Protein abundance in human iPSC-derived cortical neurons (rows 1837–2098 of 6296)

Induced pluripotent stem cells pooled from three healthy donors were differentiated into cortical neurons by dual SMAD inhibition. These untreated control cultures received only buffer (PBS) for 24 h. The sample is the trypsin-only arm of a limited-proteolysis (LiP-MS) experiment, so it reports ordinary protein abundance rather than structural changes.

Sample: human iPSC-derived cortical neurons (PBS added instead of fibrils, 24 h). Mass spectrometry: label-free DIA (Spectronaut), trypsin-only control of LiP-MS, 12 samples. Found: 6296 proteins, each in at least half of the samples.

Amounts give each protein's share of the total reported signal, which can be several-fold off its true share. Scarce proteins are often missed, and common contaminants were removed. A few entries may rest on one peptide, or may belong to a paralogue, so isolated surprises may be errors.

1837. BPNT1 (3'(2'),5'-bisphosphate nucleotidase 1) — 54 ppm
1838. HSP90AB3P (Putative heat shock protein HSP 90-beta-3) — 54 ppm
1839. SPAG9 (C-Jun-amino-terminal kinase-interacting protein 4) — 54 ppm
1840. ARHGAP1 (Rho GTPase-activating protein 1) — 54 ppm
1841. HPRT1 (Hypoxanthine-guanine phosphoribosyltransferase) — 54 ppm
1842. CLASP2 (CLIP-associating protein 2) — 54 ppm
1843. AMPD2 (AMP deaminase 2) — 54 ppm
1844. LSM14B (Protein LSM14 homolog B) — 54 ppm
1845. PDE12 (2',5'-phosphodiesterase 12) — 54 ppm
1846. TMCO1 (Calcium load-activated calcium channel) — 54 ppm
1847. SNCB (Beta-synuclein) — 54 ppm
1848. RBFOX2 (RNA binding protein fox-1 homolog 2) — 54 ppm
1849. SUN2 (SUN domain-containing protein 2) — 54 ppm
1850. MAP2K1 (Dual specificity mitogen-activated protein kinase kinase 1) — 54 ppm
1851. CORO1B (Coronin-1B) — 54 ppm
1852. TIMM10 (Mitochondrial import inner membrane translocase subunit Tim10) — 54 ppm
1853. ATOX1 (Copper transport protein ATOX1) — 54 ppm
1854. UBE2R2 (Ubiquitin-conjugating enzyme E2 R2) — 54 ppm
1855. PLRG1 (Pleiotropic regulator 1) — 54 ppm
1856. UBXN1 (UBX domain-containing protein 1) — 54 ppm
1857. SYNE2 (Nesprin-2) — 53 ppm
1858. NDUFB10 (NADH dehydrogenase [ubiquinone] 1 beta subcomplex subunit 10) — 53 ppm
1859. SCAF4 (SR-related and CTD-associated factor 4) — 53 ppm
1860. NUP35 (Nucleoporin NUP35) — 53 ppm
1861. EIF2A (Eukaryotic translation initiation factor 2A) — 53 ppm
1862. PIAS3 (E3 SUMO-protein ligase PIAS3) — 53 ppm
1863. USP25 (Ubiquitin carboxyl-terminal hydrolase 25) — 53 ppm
1864. DNAJB1 (DnaJ homolog subfamily B member 1) — 53 ppm
1865. MMP15 (Matrix metalloproteinase-15) — 53 ppm
1866. SUPT5H (Transcription elongation factor SPT5) — 53 ppm
1867. YIF1B (Protein YIF1B) — 53 ppm
1868. DNAJC11 (DnaJ homolog subfamily C member 11) — 53 ppm
1869. RAB35 (Ras-related protein Rab-35) — 53 ppm
1870. GGH (Gamma-glutamyl hydrolase) — 53 ppm
1871. OXCT1 (Succinyl-CoA:3-ketoacid coenzyme A transferase 1, mitochondrial) — 53 ppm
1872. RASA4B/RASA4 (Ras GTPase-activating protein 4B) — 53 ppm
1873. CUL4B (Cullin-4B) — 53 ppm
1874. IFT27 (Intraflagellar transport protein 27 homolog) — 53 ppm
1875. PMPCA (Mitochondrial-processing peptidase subunit alpha) — 53 ppm
1876. NNT (NAD(P) transhydrogenase, mitochondrial) — 53 ppm
1877. BSCL2 (Seipin) — 53 ppm
1878. LRRC4B (Leucine-rich repeat-containing protein 4B) — 52 ppm
1879. HEXA (Beta-hexosaminidase subunit alpha) — 52 ppm
1880. HSPA2 (Heat shock-related 70 kDa protein 2) — 52 ppm
1881. CCDC47 (PAT complex subunit CCDC47) — 52 ppm
1882. IWS1 (Protein IWS1 homolog) — 52 ppm
1883. PTPN11 (Tyrosine-protein phosphatase non-receptor type 11) — 52 ppm
1884. MCRIP1 (Mapk-regulated corepressor-interacting protein 1) — 52 ppm
1885. TMED1 (Transmembrane emp24 domain-containing protein 1) — 52 ppm
1886. CHMP1A (Charged multivesicular body protein 1a) — 52 ppm
1887. PACSIN2 (Protein kinase C and casein kinase substrate in neurons protein 2) — 52 ppm
1888. ERICH5 (Glutamate-rich protein 5) — 52 ppm
1889. PGM3 (Phosphoacetylglucosamine mutase) — 52 ppm
1890. ETHE1 (Persulfide dioxygenase ETHE1, mitochondrial) — 52 ppm
1891. CHAMP1 (Chromosome alignment-maintaining phosphoprotein 1) — 52 ppm
1892. TOMM5 (Mitochondrial import receptor subunit TOM5 homolog) — 52 ppm
1893. MARCHF5 (E3 ubiquitin-protein ligase MARCHF5) — 52 ppm
1894. BRD4 (Bromodomain-containing protein 4) — 52 ppm
1895. NUP98 (Nuclear pore complex protein Nup98-Nup96) — 52 ppm
1896. NTPCR (Cancer-related nucleoside-triphosphatase) — 52 ppm
1897. CORO7 (Coronin-7) — 52 ppm
1898. EFNB1 (Ephrin-B1) — 52 ppm
1899. GUK1 (Guanylate kinase) — 52 ppm
1900. LGALS3BP (Galectin-3-binding protein) — 52 ppm
1901. NUDCD1 (NudC domain-containing protein 1) — 52 ppm
1902. MRPS24 (Small ribosomal subunit protein uS3m) — 52 ppm
1903. ADGB (Androglobin) — 52 ppm
1904. FAM98A (Protein FAM98A) — 52 ppm
1905. WDR11 (WD repeat-containing protein 11) — 52 ppm
1906. MRC2 (C-type mannose receptor 2) — 51 ppm
1907. EDIL3 (EGF-like repeat and discoidin I-like domain-containing protein 3) — 51 ppm
1908. SNX5 (Sorting nexin-5) — 51 ppm
1909. DIRAS1 (GTP-binding protein Di-Ras1) — 51 ppm
1910. POLD1 (DNA polymerase delta catalytic subunit) — 51 ppm
1911. CLPP (ATP-dependent Clp protease proteolytic subunit, mitochondrial) — 51 ppm
1912. GOLGA2 (Golgin subfamily A member 2) — 51 ppm
1913. KPNA4 (Importin subunit alpha-3) — 51 ppm
1914. MBOAT7 (Membrane-bound acylglycerophosphatidylinositol O-acyltransferase MBOAT7) — 51 ppm
1915. TNKS1BP1 (182 kDa tankyrase-1-binding protein) — 51 ppm
1916. UBA6 (Ubiquitin-like modifier-activating enzyme 6) — 51 ppm
1917. TIMM13 (Mitochondrial import inner membrane translocase subunit Tim13) — 51 ppm
1918. DNAJC6 (Auxilin) — 51 ppm, seen in 11 of 12
1919. NCDN (Neurochondrin) — 51 ppm
1920. UBXN4 (UBX domain-containing protein 4) — 51 ppm
1921. SRP72 (Signal recognition particle subunit SRP72) — 51 ppm
1922. MCCC2 (Methylcrotonoyl-CoA carboxylase beta chain, mitochondrial) — 51 ppm
1923. GFM1 (Elongation factor G, mitochondrial) — 51 ppm
1924. KLC2 (Kinesin light chain 2) — 51 ppm
1925. ACTR10 (Actin-related protein 10) — 51 ppm
1926. EIF2S2 (Eukaryotic translation initiation factor 2 subunit 2) — 50 ppm
1927. ATAD1 (Outer mitochondrial transmembrane helix translocase) — 50 ppm
1928. ATP2B1 (Plasma membrane calcium-transporting ATPase 1) — 50 ppm
1929. JAM3 (Junctional adhesion molecule C) — 50 ppm
1930. TCF20 (Transcription factor 20) — 50 ppm
1931. CHMP2A (Charged multivesicular body protein 2a) — 50 ppm
1932. MTPAP (Poly(A) RNA polymerase, mitochondrial) — 50 ppm
1933. POGZ (Pogo transposable element with ZNF domain) — 50 ppm
1934. CD2BP2 (CD2 antigen cytoplasmic tail-binding protein 2) — 50 ppm
1935. UQCRB (Cytochrome b-c1 complex subunit 7) — 50 ppm
1936. ARID1A (AT-rich interactive domain-containing protein 1A) — 50 ppm
1937. CDK2 (Cyclin-dependent kinase 2) — 50 ppm
1938. GTF2F1 (General transcription factor IIF subunit 1) — 50 ppm
1939. LIN7C (Protein lin-7 homolog C) — 50 ppm
1940. HNRNPLL (Heterogeneous nuclear ribonucleoprotein L-like) — 50 ppm
1941. RFC5 (Replication factor C subunit 5) — 50 ppm
1942. COX17 (Cytochrome c oxidase copper chaperone) — 50 ppm
1943. STIM1 (Stromal interaction molecule 1) — 50 ppm
1944. CZIB (CXXC motif containing zinc binding protein) — 50 ppm
1945. CWC15 (Spliceosome-associated protein CWC15 homolog) — 50 ppm
1946. NFYC (Nuclear transcription factor Y subunit gamma) — 50 ppm
1947. STAM (Signal transducing adapter molecule 1) — 49 ppm
1948. ARFIP1 (Arfaptin-1) — 49 ppm
1949. CSNK2A2 (Casein kinase II subunit alpha') — 49 ppm
1950. PPT1 (Palmitoyl-protein thioesterase 1) — 49 ppm
1951. THOC2 (THO complex subunit 2) — 49 ppm
1952. SARM1 (NAD(+) hydrolase SARM1) — 49 ppm
1953. HDDC2 (5'-deoxynucleotidase HDDC2) — 49 ppm
1954. EMC1 (ER membrane protein complex subunit 1) — 49 ppm
1955. NANS (N-acetylneuraminate-9-phosphate synthase) — 49 ppm
1956. GRK6 (G protein-coupled receptor kinase 6) — 49 ppm
1957. PDS5A (Sister chromatid cohesion protein PDS5 homolog A) — 49 ppm
1958. ADK (Adenosine kinase) — 49 ppm
1959. TRIM67 (Tripartite motif-containing protein 67) — 49 ppm
1960. MOB4 (MOB-like protein phocein) — 49 ppm
1961. UBR4 (E3 ubiquitin-protein ligase UBR4) — 49 ppm
1962. GTF2F2 (General transcription factor IIF subunit 2) — 49 ppm
1963. MYDGF (Myeloid-derived growth factor) — 49 ppm
1964. CYRIA (CYFIP-related Rac1 interactor A) — 49 ppm
1965. PPIH (Peptidyl-prolyl cis-trans isomerase H) — 49 ppm
1966. KCTD12 (BTB/POZ domain-containing protein KCTD12) — 49 ppm
1967. ATP1A2 (Sodium/potassium-transporting ATPase subunit alpha-2) — 49 ppm
1968. H4C7 (Histone H4-like protein type G) — 49 ppm
1969. PLCD1 (1-phosphatidylinositol 4,5-bisphosphate phosphodiesterase delta-1) — 49 ppm
1970. ECI2 (Enoyl-CoA delta isomerase 2) — 49 ppm
1971. PBRM1 (Protein polybromo-1) — 49 ppm
1972. SH3GLB1 (Endophilin-B1) — 49 ppm
1973. ARPC1B (Actin-related protein 2/3 complex subunit 1B) — 49 ppm
1974. CDS2 (Phosphatidate cytidylyltransferase 2) — 49 ppm
1975. RABEP1 (Rab GTPase-binding effector protein 1) — 49 ppm
1976. CA14 (Carbonic anhydrase 14) — 49 ppm
1977. PPP2CB (Serine/threonine-protein phosphatase 2A catalytic subunit beta isoform) — 48 ppm
1978. CREB1 (Cyclic AMP-responsive element-binding protein 1) — 48 ppm
1979. DDHD2 (Triacylglycerol hydrolase DDHD2) — 48 ppm
1980. RAB3D (Ras-related protein Rab-3D) — 48 ppm
1981. EXOC4 (Exocyst complex component 4) — 48 ppm
1982. ITCH (E3 ubiquitin-protein ligase Itchy homolog) — 48 ppm
1983. OSBP (Oxysterol-binding protein 1) — 48 ppm
1984. MAP1S (Microtubule-associated protein 1S) — 48 ppm
1985. ATP5F1D (ATP synthase F(1) complex subunit delta, mitochondrial) — 48 ppm
1986. IGFBP2 (Insulin-like growth factor-binding protein 2) — 48 ppm
1987. TP53I11 (Tumor protein p53-inducible protein 11) — 48 ppm
1988. QTRT1 (Queuine tRNA-ribosyltransferase catalytic subunit 1) — 48 ppm
1989. EXOSC6 (Exosome complex component MTR3) — 48 ppm
1990. ACO1 (Cytoplasmic aconitate hydratase) — 48 ppm
1991. SCAI (Protein SCAI) — 48 ppm
1992. PDCD11 (Protein RRP5 homolog) — 48 ppm
1993. UQCRH (Cytochrome b-c1 complex subunit 6, mitochondrial) — 48 ppm
1994. PES1 (Pescadillo homolog) — 48 ppm
1995. PPP4C (Serine/threonine-protein phosphatase 4 catalytic subunit) — 48 ppm
1996. GABARAPL2 (Gamma-aminobutyric acid receptor-associated protein-like 2) — 48 ppm
1997. NDUFB4 (NADH dehydrogenase [ubiquinone] 1 beta subcomplex subunit 4) — 48 ppm
1998. COLGALT1 (Procollagen galactosyltransferase 1) — 48 ppm
1999. FAAP100 (Fanconi anemia core complex-associated protein 100) — 48 ppm, seen in 11 of 12
2000. CDK6 (Cyclin-dependent kinase 6) — 48 ppm
2001. SEPTIN10 (Septin-10) — 48 ppm
2002. GRWD1 (Glutamate-rich WD repeat-containing protein 1) — 48 ppm
2003. RAD23A (UV excision repair protein RAD23 homolog A) — 48 ppm
2004. ERGIC1 (Endoplasmic reticulum-Golgi intermediate compartment protein 1) — 48 ppm
2005. RNF2 (E3 ubiquitin-protein ligase RING2) — 48 ppm
2006. CGGBP1 (CGG triplet repeat-binding protein 1) — 48 ppm
2007. PPP2R5E (Serine/threonine-protein phosphatase 2A 56 kDa regulatory subunit epsilon isoform) — 48 ppm
2008. HSP90AB4P (Putative heat shock protein HSP 90-beta 4) — 48 ppm
2009. P3H1 (Prolyl 3-hydroxylase 1) — 48 ppm
2010. HEBP1 (Heme-binding protein 1) — 47 ppm
2011. HTRA1 (Serine protease HTRA1) — 47 ppm
2012. PPP6C (Serine/threonine-protein phosphatase 6 catalytic subunit) — 47 ppm
2013. ALDH3A2 (Aldehyde dehydrogenase family 3 member A2) — 47 ppm
2014. SMARCD3 (SWI/SNF-related matrix-associated actin-dependent regulator of chromatin subfamily D member 3) — 47 ppm
2015. SRPRA (Signal recognition particle receptor subunit alpha) — 47 ppm
2016. PDS5B (Sister chromatid cohesion protein PDS5 homolog B) — 47 ppm
2017. MACF1 (Microtubule-actin cross-linking factor 1, isoforms 1/2/3/4/5) — 47 ppm
2018. SDF2 (Stromal cell-derived factor 2) — 47 ppm
2019. DPM3 (Dolichol-phosphate mannosyltransferase subunit 3) — 47 ppm
2020. UCHL5 (Ubiquitin carboxyl-terminal hydrolase isozyme L5) — 47 ppm
2021. SOX3 (Transcription factor SOX-3) — 47 ppm
2022. SPIN1 (Spindlin-1) — 47 ppm
2023. LIN7A (Protein lin-7 homolog A) — 47 ppm
2024. AIDA (Axin interactor, dorsalization-associated protein) — 47 ppm
2025. ELP3 (Elongator complex protein 3) — 47 ppm
2026. ARHGEF7 (Rho guanine nucleotide exchange factor 7) — 47 ppm
2027. BCKDHB (2-oxoisovalerate dehydrogenase subunit beta, mitochondrial) — 47 ppm
2028. CERS1 (Ceramide synthase 1) — 47 ppm
2029. TSC22D1 (TSC22 domain family protein 1) — 47 ppm
2030. ZC3H11A (Zinc finger CCCH domain-containing protein 11A) — 47 ppm
2031. DRG1 (Developmentally-regulated GTP-binding protein 1) — 47 ppm
2032. POLR2B (DNA-directed RNA polymerase II subunit RPB2) — 47 ppm
2033. POLR2A (DNA-directed RNA polymerase II subunit RPB1) — 47 ppm
2034. UNC119B (Protein unc-119 homolog B) — 47 ppm
2035. EXOSC1 (Exosome complex component CSL4) — 47 ppm
2036. CTSC (Dipeptidyl peptidase 1) — 47 ppm
2037. NDUFA12 (NADH dehydrogenase [ubiquinone] 1 alpha subcomplex subunit 12) — 47 ppm
2038. PRPF3 (U4/U6 small nuclear ribonucleoprotein Prp3) — 47 ppm
2039. PRRX1/PRRX2 (Paired mesoderm homeobox protein 1) — 47 ppm
2040. CALD1 (Caldesmon) — 47 ppm
2041. XRN2 (5'-3' exoribonuclease 2) — 47 ppm
2042. NDUFB11 (NADH dehydrogenase [ubiquinone] 1 beta subcomplex subunit 11, mitochondrial) — 47 ppm
2043. GTF2E1 (General transcription factor IIE subunit 1) — 47 ppm
2044. AARS2 (Alanine--tRNA ligase, mitochondrial) — 47 ppm
2045. TTYH1 (Protein tweety homolog 1) — 47 ppm
2046. E2F5 (Transcription factor E2F5) — 46 ppm, seen in 11 of 12
2047. RFC3 (Replication factor C subunit 3) — 46 ppm
2048. UFC1 (Ubiquitin-fold modifier-conjugating enzyme 1) — 46 ppm
2049. NOMO2 (BOS complex subunit NOMO2) — 46 ppm
2050. BAIAP2 (BAR/IMD domain-containing adapter protein 2) — 46 ppm
2051. NUP62 (Nuclear pore glycoprotein p62) — 46 ppm
2052. LRRC57 (Leucine-rich repeat-containing protein 57) — 46 ppm
2053. CLTCL1 (Clathrin heavy chain 2) — 46 ppm
2054. GPC1 (Glypican-1) — 46 ppm
2055. NUP155 (Nuclear pore complex protein Nup155) — 46 ppm
2056. IRF3 (Interferon regulatory factor 3) — 46 ppm
2057. NUP37 (Nucleoporin Nup37) — 46 ppm
2058. PANK4 (4'-phosphopantetheine phosphatase) — 46 ppm
2059. ATG4B (Cysteine protease ATG4B) — 46 ppm
2060. LYPLAL1 (Lysophospholipase-like protein 1) — 46 ppm
2061. MTX2 (Metaxin-2) — 46 ppm
2062. SIN3A (Paired amphipathic helix protein Sin3a) — 46 ppm
2063. TRAPPC12 (Trafficking protein particle complex subunit 12) — 46 ppm
2064. NUP85 (Nuclear pore complex protein Nup85) — 46 ppm
2065. SACM1L (Phosphatidylinositol-3-phosphatase SAC1) — 46 ppm
2066. EFNB3 (Ephrin-B3) — 46 ppm
2067. NLN (Neurolysin, mitochondrial) — 46 ppm
2068. MACROD1 (ADP-ribose glycohydrolase MACROD1) — 46 ppm
2069. CIAO1 (Probable cytosolic iron-sulfur protein assembly protein CIAO1) — 46 ppm
2070. MRAS (Ras-related protein M-Ras) — 46 ppm
2071. RHOT1 (Mitochondrial Rho GTPase 1) — 46 ppm
2072. IER3IP1 (Immediate early response 3-interacting protein 1) — 46 ppm
2073. LRP1 (Prolow-density lipoprotein receptor-related protein 1) — 46 ppm
2074. REEP5 (Receptor expression-enhancing protein 5) — 46 ppm
2075. RBBP7 (Histone-binding protein RBBP7) — 46 ppm
2076. NXF1 (Nuclear RNA export factor 1) — 46 ppm
2077. MEX3A (RNA-binding protein MEX3A) — 46 ppm
2078. EPS15L1 (Epidermal growth factor receptor substrate 15-like 1) — 46 ppm
2079. FRG1 (Protein FRG1) — 46 ppm
2080. STOM (Stomatin) — 45 ppm
2081. HM13 (Signal peptide peptidase) — 45 ppm
2082. MYCBP2 (E3 ubiquitin-protein ligase MYCBP2) — 45 ppm
2083. KYAT3 (Kynurenine--oxoglutarate transaminase 3) — 45 ppm
2084. PSMF1 (Proteasome inhibitor PI31 subunit) — 45 ppm
2085. RABL6 (Rab-like protein 6) — 45 ppm
2086. USP47 (Ubiquitin carboxyl-terminal hydrolase 47) — 45 ppm
2087. ILK (Scaffold protein ILK) — 45 ppm
2088. XPO7 (Exportin-7) — 45 ppm
2089. CBL (E3 ubiquitin-protein ligase CBL) — 45 ppm
2090. CAB39 (Calcium-binding protein 39) — 45 ppm
2091. SCFD1 (Sec1 family domain-containing protein 1) — 45 ppm
2092. SLK (STE20-like serine/threonine-protein kinase) — 45 ppm
2093. CPD (Carboxypeptidase D) — 45 ppm
2094. MYBBP1A (Myb-binding protein 1A) — 45 ppm
2095. KIF21A (Kinesin-like protein KIF21A) — 45 ppm
2096. UBL5 (Ubiquitin-like protein 5) — 45 ppm
2097. DNAAF5 (Dynein axonemal assembly factor 5) — 45 ppm
2098. DAG1 (Dystroglycan 1) — 45 ppm